## Akkermansia muciniphila Amuc_0895 – Putative beta-lactamase-inhibitor-like PepSY-like domain-containing protein

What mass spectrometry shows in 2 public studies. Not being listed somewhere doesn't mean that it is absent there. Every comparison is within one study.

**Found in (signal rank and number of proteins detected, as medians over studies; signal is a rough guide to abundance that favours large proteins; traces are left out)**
• feces (Mus musculus with Bacteroides caecimuris with Akkermansia muciniphila); #1400 of 3900 (1 study)

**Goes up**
• added Akkermansia muciniphila vs Bacteroides caecimuris alone, in control mice — feces of gnotobiotic mice colonized with Bacteroides caecimuris — quantified only in wild type, +Akkermansia (n=6)
• added Akkermansia muciniphila vs Bacteroides caecimuris alone, in Hsp60-deleted mice — feces of gnotobiotic mice colonized with Bacteroides caecimuris — quantified only in Hsp60 deletion, +Akkermansia (n=6)

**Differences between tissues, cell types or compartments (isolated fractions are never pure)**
• extracellular vesicles vs EV-free supernatant — secreted fractions of Akkermansia muciniphila culture medium — 4.5-fold lower (n=3)